== Proteins of postmortem human anterior cingulate cortex from control brains [1-245 of 6388] ==

Whole-tissue lysates of anterior cingulate cortex were taken at autopsy from people without neurodegenerative disease and analysed by label-free data-independent acquisition mass spectrometry. These brains served as controls for a study of progressive supranuclear palsy, a tauopathy in which this region, involved in executive function, is affected. The tissue contains neurons, astrocytes, oligodendrocytes and blood.

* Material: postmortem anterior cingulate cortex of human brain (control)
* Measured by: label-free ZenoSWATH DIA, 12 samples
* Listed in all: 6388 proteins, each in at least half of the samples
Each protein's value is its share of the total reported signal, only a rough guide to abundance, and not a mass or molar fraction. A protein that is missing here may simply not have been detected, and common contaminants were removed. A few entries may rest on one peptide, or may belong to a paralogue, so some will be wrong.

gene	description	share (%)	found_in
HBB	Hemoglobin subunit beta	1.1	12/12
ACTB/ACTG1	Actin, cytoplasmic 1	0.91	12/12
GAPDH	Glyceraldehyde-3-phosphate dehydrogenase	0.77	12/12
TUBA4A	Tubulin alpha-4A chain	0.76	12/12
TUBA1A	Tubulin alpha-1A chain	0.75	12/12
TUBB3	Tubulin beta-3 chain	0.75	12/12
GFAP	Glial fibrillary acidic protein	0.66	12/12
TUBB4A	Tubulin beta-4A chain	0.64	12/12
CKB	Creatine kinase B-type	0.59	12/12
STXBP1	Syntaxin-binding protein 1	0.58	12/12
UCHL1	Ubiquitin carboxyl-terminal hydrolase isozyme L1	0.56	12/12
HBA1	Hemoglobin subunit alpha	0.55	12/12
DPYSL2	Dihydropyrimidinase-related protein 2	0.55	12/12
ATP1A3	Sodium/potassium-transporting ATPase subunit alpha-3	0.54	12/12
PLP1	Myelin proteolipid protein	0.54	12/12
ALDOA	Fructose-bisphosphate aldolase A	0.54	12/12
GNB1	Guanine nucleotide-binding protein G(I)/G(S)/G(T) subunit beta-1	0.53	12/12
PPIA	Peptidyl-prolyl cis-trans isomerase A	0.52	12/12
ATP5F1A	ATP synthase F(1) complex subunit alpha, mitochondrial	0.5	12/12
MBP	Myelin basic protein	0.48	12/12
TUBB2A	Tubulin beta-2A chain	0.48	12/12
PKM	Pyruvate kinase PKM	0.47	12/12
GNAO1	Guanine nucleotide-binding protein G(o) subunit alpha	0.46	12/12
MDH2	Malate dehydrogenase, mitochondrial	0.45	12/12
LDHB	L-lactate dehydrogenase B chain	0.44	12/12
THY1	Thy-1 membrane glycoprotein	0.44	12/12
HSPA8	Heat shock cognate 71 kDa protein	0.43	12/12
YWHAZ	14-3-3 protein zeta/delta	0.43	12/12
SLC25A6	ADP/ATP translocase 3	0.42	12/12
ENO1	Alpha-enolase	0.42	12/12
YWHAE	14-3-3 protein epsilon	0.42	12/12
NEFM	Neurofilament medium polypeptide	0.4	12/12
ATP5F1B	ATP synthase F(1) complex subunit beta, mitochondrial	0.4	12/12
GPM6A	Neuronal membrane glycoprotein M6-a	0.38	12/12
SNCA	Alpha-synuclein	0.38	12/12
EEF1A2	Elongation factor 1-alpha 2	0.37	12/12
PRDX1	Peroxiredoxin-1	0.37	12/12
STX1B	Syntaxin-1B	0.36	12/12
YWHAG	14-3-3 protein gamma	0.36	12/12
ENO2	Gamma-enolase	0.36	12/12
PGK1	Phosphoglycerate kinase 1	0.36	12/12
H4C1	Histone H4	0.36	12/12
CNP	2',3'-cyclic-nucleotide 3'-phosphodiesterase	0.35	12/12
PRDX2	Peroxiredoxin-2	0.35	12/12
H2BC11/H2BC17/H2BC3/…	Histone H2B type 1-J	0.35	12/12
HSP90AA1	Heat shock protein HSP 90-alpha	0.34	12/12
MT-CO2	Cytochrome c oxidase subunit 2	0.34	12/12
SYN1	Synapsin-1	0.33	12/12
TPI1	Triosephosphate isomerase	0.32	12/12
MDH1	Malate dehydrogenase, cytoplasmic	0.31	12/12
TUBA8	Tubulin alpha-8 chain	0.3	12/12
RAB3A	Ras-related protein Rab-3A	0.3	12/12
ATP1A1	Sodium/potassium-transporting ATPase subunit alpha-1	0.3	12/12
PARK7	Parkinson disease protein 7	0.29	12/12
CAMK2A	Calcium/calmodulin-dependent protein kinase type II subunit alpha	0.29	12/12
ATP1B1	Sodium/potassium-transporting ATPase subunit beta-1	0.29	12/12
CLTC	Clathrin heavy chain 1	0.28	12/12
NEFL	Neurofilament light polypeptide	0.28	12/12
CKMT1A	Creatine kinase U-type, mitochondrial	0.28	12/12
H2AX	Histone H2AX	0.28	12/12
TUBB	Tubulin beta chain	0.28	12/12
CD9	CD9 antigen	0.27	12/12
H3-7	Histone H3-7	0.27	12/12
CD47	Leukocyte surface antigen CD47	0.27	12/12
TUBA4B	Tubulin-like protein alpha-4B	0.25	9/12
GOT2	Aspartate aminotransferase, mitochondrial	0.25	12/12
HK1	Hexokinase-1	0.25	12/12
ALDOC	Fructose-bisphosphate aldolase C	0.25	12/12
LDHA	L-lactate dehydrogenase A chain	0.24	12/12
MIF	Macrophage migration inhibitory factor	0.24	12/12
PEBP1	Phosphatidylethanolamine-binding protein 1	0.24	12/12
VDAC2	Non-selective voltage-gated ion channel VDAC2	0.24	12/12
DNM1	Dynamin-1	0.23	12/12
GLUD1	Glutamate dehydrogenase 1, mitochondrial	0.23	12/12
NCAM1	Neural cell adhesion molecule 1	0.23	12/12
GDI2	Rab GDP dissociation inhibitor beta	0.23	12/12
NSF	Vesicle-fusing ATPase	0.22	12/12
RAB14	Ras-related protein Rab-14	0.22	12/12
SLC25A3	Solute carrier family 25 member 3	0.22	12/12
UBB/UBC	Polyubiquitin-B	0.22	12/12
EIF4A2	Eukaryotic initiation factor 4A-II	0.22	12/12
ATP6V1A	V-type proton ATPase catalytic subunit A	0.22	12/12
TUBB4B	Tubulin beta-4B chain	0.22	12/12
CNTN1	Contactin-1	0.22	12/12
SNCB	Beta-synuclein	0.21	12/12
GLUL	Glutamine synthetase	0.21	12/12
ALB	Albumin	0.21	12/12
AQP4	Aquaporin-4	0.21	12/12
SPTAN1	Spectrin alpha chain, non-erythrocytic 1	0.21	12/12
ACO2	Aconitate hydratase, mitochondrial	0.21	12/12
FTH1	Ferritin heavy chain	0.21	12/12
VCAN	Versican core protein	0.2	12/12
RAB10	Ras-related protein Rab-10	0.2	12/12
SYN2	Synapsin-2	0.2	12/12
DDAH1	N(G),N(G)-dimethylarginine dimethylaminohydrolase 1	0.2	12/12
RAC1	Ras-related C3 botulinum toxin substrate 1	0.2	12/12
SYP	Synaptophysin	0.2	12/12
PRDX5	Peroxiredoxin-5, mitochondrial	0.2	12/12
PGAM1	Phosphoglycerate mutase 1	0.2	12/12
PRDX6	Peroxiredoxin-6	0.2	12/12
TUBB6	Tubulin beta-6 chain	0.2	12/12
YWHAB	14-3-3 protein beta/alpha	0.19	12/12
NME2	Nucleoside diphosphate kinase B	0.19	12/12
VDAC1	Non-selective voltage-gated ion channel VDAC1	0.19	12/12
SPTBN1	Spectrin beta chain, non-erythrocytic 1	0.19	12/12
COX4I1	Cytochrome c oxidase subunit 4 isoform 1, mitochondrial	0.19	12/12
IGHG1	Immunoglobulin heavy constant gamma 1	0.19	12/12
DPYSL4	Dihydropyrimidinase-related protein 4	0.19	12/12
PRDX3	Thioredoxin-dependent peroxide reductase, mitochondrial	0.18	12/12
ATP5F1D	ATP synthase F(1) complex subunit delta, mitochondrial	0.18	12/12
SLC25A4	ADP/ATP translocase 1	0.18	12/12
ATP5PO	ATP synthase peripheral stalk subunit OSCP, mitochondrial	0.18	12/12
GOT1	Aspartate aminotransferase, cytoplasmic	0.18	12/12
HSPD1	60 kDa heat shock protein, mitochondrial	0.17	12/12
PPP3CA	Protein phosphatase 3 catalytic subunit alpha	0.17	12/12
INA	Alpha-internexin	0.17	12/12
GPM6B	Neuronal membrane glycoprotein M6-b	0.17	12/12
TRAP1	Heat shock protein 75 kDa, mitochondrial	0.17	12/12
SLC1A3	Excitatory amino acid transporter 1	0.17	12/12
VIM	Vimentin	0.17	12/12
VDAC3	Non-selective voltage-gated ion channel VDAC3	0.17	12/12
LGALS1	Galectin-1	0.17	12/12
SYNGR1	Synaptogyrin-1	0.17	12/12
GPI	Glucose-6-phosphate isomerase	0.17	12/12
MOG	Myelin-oligodendrocyte glycoprotein	0.16	12/12
GNAI2	Guanine nucleotide-binding protein G(i) subunit alpha-2	0.16	12/12
IDH2	Isocitrate dehydrogenase [NADP], mitochondrial	0.16	12/12
GDI1	Rab GDP dissociation inhibitor alpha	0.16	12/12
CRMP1	Dihydropyrimidinase-related protein 1	0.16	12/12
SEPTIN11	Septin-11	0.16	12/12
TKTL2	Transketolase-like protein 2	0.16	12/12
SEPTIN7	Septin-7	0.15	12/12
YWHAH	14-3-3 protein eta	0.15	12/12
HSP90AB1	Heat shock protein HSP 90-beta	0.15	12/12
SEPTIN5	Septin-5	0.15	12/12
ACOT7	Cytosolic acyl coenzyme A thioester hydrolase	0.15	12/12
CFL1	Cofilin-1	0.15	12/12
VAMP1	Vesicle-associated membrane protein 1	0.15	12/12
UQCRC1	Cytochrome b-c1 complex subunit 1, mitochondrial	0.15	12/12
CTSD	Cathepsin D	0.15	12/12
ATP6V0A1	V-type proton ATPase 116 kDa subunit a 1	0.15	12/12
TKT	Transketolase	0.15	12/12
DNM3	Dynamin-3	0.14	12/12
QDPR	Dihydropteridine reductase	0.14	12/12
PCMT1	Protein-L-isoaspartate(D-aspartate) O-methyltransferase	0.14	12/12
ATP6V0D1	V-type proton ATPase subunit d 1	0.14	12/12
SOD1	Superoxide dismutase [Cu-Zn]	0.14	12/12
ENO3	Beta-enolase	0.14	12/12
UBE2N	Ubiquitin-conjugating enzyme E2 N	0.14	12/12
SLC1A2	Excitatory amino acid transporter 2	0.14	12/12
NDRG2	Protein NDRG2	0.14	12/12
AMPH	Amphiphysin	0.14	12/12
ATP5F1C	ATP synthase F(1) complex subunit gamma, mitochondrial	0.14	12/12
H3C1/H3-3A/H3-4/…	Histone H3.1	0.13	12/12
SH3GL2	Endophilin-A1	0.13	12/12
MAPK15	Mitogen-activated protein kinase 15	0.13	12/12
GNB2	Guanine nucleotide-binding protein G(I)/G(S)/G(T) subunit beta-2	0.13	12/12
ATP1A2	Sodium/potassium-transporting ATPase subunit alpha-2	0.13	12/12
HSPA1A/HSPA1B	Heat shock 70 kDa protein 1A	0.13	12/12
PTPRZ1	Receptor-type tyrosine-protein phosphatase zeta	0.13	12/12
ALDH2	Aldehyde dehydrogenase, mitochondrial	0.13	12/12
STX1A	Syntaxin-1A	0.13	12/12
CS	Citrate synthase, mitochondrial	0.13	12/12
TNR	Tenascin-R	0.13	12/12
CDC42	Cell division control protein 42 homolog	0.13	12/12
SLC17A7	Vesicular glutamate transporter 1	0.13	12/12
RAN	GTP-binding nuclear protein Ran	0.13	12/12
COL1A1	Collagen alpha-1(I) chain	0.12	12/12
RHOA	Transforming protein RhoA	0.12	12/12
VAMP2	Vesicle-associated membrane protein 2	0.12	12/12
HSP90B1	Endoplasmin	0.12	12/12
SYNGR3	Synaptogyrin-3	0.12	12/12
DLST	Dihydrolipoyllysine-residue succinyltransferase component of 2-oxoglutarate dehydrogenase complex, mitochondrial	0.12	12/12
MAPK1	Mitogen-activated protein kinase 1	0.12	12/12
CISD1	CDGSH iron-sulfur domain-containing protein 1	0.12	12/12
SEPTIN3	Neuronal-specific septin-3	0.12	12/12
FTL	Ferritin light chain	0.12	12/12
FABP3	Fatty acid-binding protein, heart	0.12	12/12
VSNL1	Visinin-like protein 1	0.12	12/12
SIRPA	Tyrosine-protein phosphatase non-receptor type substrate 1	0.12	12/12
RTN3	Reticulon-3	0.12	12/12
PYGB	Glycogen phosphorylase, brain form	0.12	12/12
AP2S1	AP-2 complex subunit sigma	0.11	12/12
SYT1	Synaptotagmin-1	0.11	12/12
AP2M1	AP-2 complex subunit mu	0.11	12/12
RTN1	Reticulon-1	0.11	12/12
COX6C	Cytochrome c oxidase subunit 6C	0.11	12/12
NAPB	Beta-soluble NSF attachment protein	0.11	12/12
HSPA9	Stress-70 protein, mitochondrial	0.11	12/12
ATP6V1B2	V-type proton ATPase subunit B, brain isoform	0.11	12/12
AP2B1	AP-2 complex subunit beta	0.11	12/12
GXYLT1	Glucoside xylosyltransferase 1	0.11	12/12
NPTN	Neuroplastin	0.11	12/12
SFN	14-3-3 protein sigma	0.11	12/12
KLC1	Kinesin light chain 1	0.11	12/12
FBXO2	F-box only protein 2	0.11	12/12
SOD2	Superoxide dismutase [Mn], mitochondrial	0.11	12/12
CBR1	Carbonyl reductase [NADPH] 1	0.11	12/12
SLC25A5	ADP/ATP translocase 2	0.11	12/12
FABP7	Fatty acid-binding protein, brain	0.1	12/12
GLS	Glutaminase kidney isoform, mitochondrial	0.1	12/12
ANXA6	Annexin A6	0.1	12/12
PSAP	Prosaposin	0.1	12/12
OXCT1	Succinyl-CoA:3-ketoacid coenzyme A transferase 1, mitochondrial	0.1	12/12
ALDH5A1	Succinate-semialdehyde dehydrogenase, mitochondrial	0.1	12/12
CRYM	Ketimine reductase mu-crystallin	0.1	12/12
TPPP	Tubulin polymerization-promoting protein	0.1	12/12
IGSF8	Immunoglobulin superfamily member 8	0.1	12/12
EPB41L3	Band 4.1-like protein 3	0.099	12/12
SNCG	Gamma-synuclein	0.099	12/12
PPP2R1A	Serine/threonine-protein phosphatase 2A 65 kDa regulatory subunit A alpha isoform	0.099	12/12
CA2	Carbonic anhydrase 2	0.098	12/12
ATP5MG	ATP synthase F(0) complex subunit g, mitochondrial	0.097	12/12
GSN	Gelsolin	0.097	12/12
MAPRE3	Microtubule-associated protein RP/EB family member 3	0.097	12/12
RAP1A	Ras-related protein Rap-1A	0.096	12/12
SV2B	Synaptic vesicle glycoprotein 2B	0.096	12/12
ALDH6A1	Methylmalonate-semialdehyde/malonate-semialdehyde dehydrogenase [acylating], mitochondrial	0.095	12/12
ARHGDIA	Rho GDP-dissociation inhibitor 1	0.095	12/12
NTM	Neurotrimin	0.094	12/12
CEND1	Cell cycle exit and neuronal differentiation protein 1	0.094	12/12
RAB3C	Ras-related protein Rab-3C	0.092	12/12
CYC1	Cytochrome c1, heme protein, mitochondrial	0.09	12/12
NFASC	Neurofascin	0.09	12/12
SNAP91	Clathrin coat assembly protein AP180	0.09	12/12
ATP6V1E1	V-type proton ATPase subunit E 1	0.09	12/12
PDHB	Pyruvate dehydrogenase E1 component subunit beta, mitochondrial	0.089	12/12
MAP1B	Microtubule-associated protein 1B	0.088	12/12
MAP2	Microtubule-associated protein 2	0.088	12/12
TUFM	Elongation factor Tu, mitochondrial	0.086	12/12
ANXA5	Annexin A5	0.086	12/12
LANCL1	Glutathione S-transferase LANCL1	0.085	12/12
IDH3A	Isocitrate dehydrogenase [NAD] subunit alpha, mitochondrial	0.085	12/12
HSPE1	10 kDa heat shock protein, mitochondrial	0.084	12/12
SUCLA2	Succinate--CoA ligase [ADP-forming] subunit beta, mitochondrial	0.084	12/12
CADM2	Cell adhesion molecule 2	0.083	12/12
EPM2AIP1	EPM2A-interacting protein 1	0.083	12/12
SCRN1	Secernin-1	0.083	12/12
ADD2	Beta-adducin	0.083	12/12
HSP90AB4P	Putative heat shock protein HSP 90-beta 4	0.083	12/12
ACTA1	Actin, alpha skeletal muscle	0.083	12/12
CAMK2B	Calcium/calmodulin-dependent protein kinase type II subunit beta	0.082	12/12
PHB1	Prohibitin 1	0.082	12/12
EZR	Ezrin	0.081	12/12
CNDP2	Cytosolic non-specific dipeptidase	0.081	12/12

Hemoglobin beta and alpha chains rank near the top because postmortem brain retains blood in its vessels. Alongside them are cytoskeletal and glycolytic proteins, neuronal and synaptic markers (beta-III tubulin, STXBP1, UCHL1, SNCA, synapsin-1), the astrocyte filament GFAP and the myelin proteins PLP1, MBP and CNP, which together reflect the mixed cell types of grey matter.